Ubiquitin protein ligase E3 component n-recognin 5 (UBR5), Gallus gallus

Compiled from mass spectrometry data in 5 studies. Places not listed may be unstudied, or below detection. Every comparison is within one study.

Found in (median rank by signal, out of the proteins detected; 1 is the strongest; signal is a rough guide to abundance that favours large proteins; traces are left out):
• bursa of Fabricius (Gallus gallus with Reticuloendotheliosis virus): no. 790 of 5600 (1 study)
• DT40 cells: no. 740 of 4100 (1 study)
• midbrain: no. 1500 of 5800 (1 study)
• chondrogenic micromass culture: no. 2400 of 5900 (1 study)
• liver: no. 2600 of 5300 (1 study)

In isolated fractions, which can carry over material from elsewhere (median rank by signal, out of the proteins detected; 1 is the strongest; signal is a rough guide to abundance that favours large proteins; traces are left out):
• DT40 cells, chromatin: no. 410 of 4200 (1 study)

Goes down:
• chondrogenic micromass cultures from chicken embryonic limb bud chondroprogenitor cells | day 15 vs day 1 of chondrogenic culture | 2.2-fold (n=3)